**SSU72, RNA polymerase II subunit A C-terminal domain phosphatase SSU72, Sus scrofa**

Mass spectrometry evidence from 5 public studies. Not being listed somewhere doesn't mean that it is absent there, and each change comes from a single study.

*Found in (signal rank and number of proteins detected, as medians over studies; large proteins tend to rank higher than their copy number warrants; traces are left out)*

  pancreas	rank 2500 of 6500 (2 studies, 2500 to 2600)
  pancreatic ductal organoids	rank 3000 of 8300 (1 study)
  liver	rank 3200 of 5600 (1 study)
  lung	rank 3600 of 6100 (1 study)